# ANXA6 (Annexin) in Canis lupus [A0A5F4DAM8]

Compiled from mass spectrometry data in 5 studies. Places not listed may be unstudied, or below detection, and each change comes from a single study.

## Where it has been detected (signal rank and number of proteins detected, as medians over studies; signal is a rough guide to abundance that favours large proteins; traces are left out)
* mammary tumor — #84 of 2000 (1 study)
* endothelial colony-forming cells — #220 of 7200 (1 study)

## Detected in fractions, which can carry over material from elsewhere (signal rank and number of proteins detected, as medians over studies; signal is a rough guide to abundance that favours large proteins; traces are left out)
* dog uterine stromal cells, extracellular vesicles — #19 of 2200 (1 study)
* cerebrospinal fluid, extracellular vesicles — #190 of 1300 (1 study)
* distal colon, mucus — #490 of 3600 (1 study)
* cecum, mucus — #440 of 2700 (1 study)
* duodenum, mucus — #500 of 3300 (1 study)
* ileum, mucus — #490 of 3100 (1 study)
* jejunum, mucus — #550 of 3500 (1 study)
* proximal colon, mucus — #780 of 3200 (1 study)

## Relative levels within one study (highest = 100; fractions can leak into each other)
* fractions of cerebrospinal fluid: extracellular vesicles 100, SEC fraction 4 22, whole 1, SEC fraction 5 1, down to depleted of abundant proteins 1

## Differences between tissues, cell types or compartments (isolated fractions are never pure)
* SEC fraction 3 (EV-enriched) vs intact CSF — pooled cerebrospinal fluid from dogs — 170x higher (n=3)
* SEC fraction 3 vs SEC fraction 4 — pooled cerebrospinal fluid from dogs — 3.9x higher (n=3)
* SEC fraction 3 vs SEC fraction 5 — pooled cerebrospinal fluid from dogs — 200x higher (n=3)